glpT (Glycerol-3-phosphate transporter), Pseudomonas aeruginosa [Q9HTV5]

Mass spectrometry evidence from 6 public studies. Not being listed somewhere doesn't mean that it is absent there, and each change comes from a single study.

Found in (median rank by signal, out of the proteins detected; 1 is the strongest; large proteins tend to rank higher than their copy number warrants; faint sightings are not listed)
cultured cells: no. 1600 of 3800 (3 studies, 1100 to 2400)
cultured cells (Pseudomonas aeruginosa with Pseudomonas phage WCHPA-P1): no. 1500 of 3400 (1 study)
cultured cells (Pseudomonas aeruginosa with Pseudomonas phage phiKZ): no. 1400 of 2700 (1 study)

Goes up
Pseudomonas aeruginosa clinical isolate LESB58 grown in cation-adjusted Mueller-Hinton broth; carbenicillin (4 h) vs untreated 4 h control: 2.5× (n=4)

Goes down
Pseudomonas aeruginosa PAO1 cells; 10 µM D3 vs DMSO: 2× (n=4)